# NCU06485 (RNA polymerase I associated factor, A49-like protein), Neurospora crassa

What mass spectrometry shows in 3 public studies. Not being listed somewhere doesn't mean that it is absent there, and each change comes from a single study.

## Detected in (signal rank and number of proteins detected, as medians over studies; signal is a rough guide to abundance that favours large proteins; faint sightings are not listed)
* mycelium | no. 1500 of 3600 (1 study)
* cultured cells | no. 1700 of 3200 (2 studies, 1500 to 1900)
* conidia | no. 1800 of 3600 (1 study)